# TGGT1_207840 Ribosomal protein RPS17, Toxoplasma gondii

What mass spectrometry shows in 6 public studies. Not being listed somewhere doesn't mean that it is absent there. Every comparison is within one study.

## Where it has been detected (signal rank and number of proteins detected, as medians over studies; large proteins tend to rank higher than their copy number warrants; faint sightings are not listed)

- tachyzoites [rank 150 of 4400 (3 studies, 53 to 510)]
- cultured cells [rank 130 of 2600 (1 study)]

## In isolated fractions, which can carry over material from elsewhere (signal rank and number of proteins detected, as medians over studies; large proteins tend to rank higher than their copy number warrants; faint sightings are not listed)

- tachyzoites, cytoskeleton [rank 170 of 980 (1 study)]

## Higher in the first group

- Toxoplasma gondii infection vs uninfected, in cultured human cells: 4.3x (n=6)